== Liver metabolites of ad libitum fed Klb knockout and wild-type mice ==

Polar metabolites and lipids were extracted from whole livers of ad libitum fed mice lacking Klb and of wild-type controls. Klb encodes beta-Klotho, the co-receptor that FGF receptors need to respond to the endocrine hormones FGF15/19, made by the intestine, and FGF21.

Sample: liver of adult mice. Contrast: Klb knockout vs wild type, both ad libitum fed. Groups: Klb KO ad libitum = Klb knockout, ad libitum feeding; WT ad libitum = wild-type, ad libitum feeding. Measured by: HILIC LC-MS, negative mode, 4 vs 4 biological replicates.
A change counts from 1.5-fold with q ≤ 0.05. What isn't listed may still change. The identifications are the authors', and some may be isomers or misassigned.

Of 179 compounds tested, none was higher and 1 lower in “Klb KO ad libitum” than in “WT ad libitum”.

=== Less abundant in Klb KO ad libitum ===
3-Hydroxybutyric acid	1.7-fold

The ketone body 3-hydroxybutyrate is lower in the knockout livers. FGF21 acts through beta-Klotho and promotes hepatic ketogenesis, which fits this direction, though ketone levels also depend strongly on feeding state at harvest.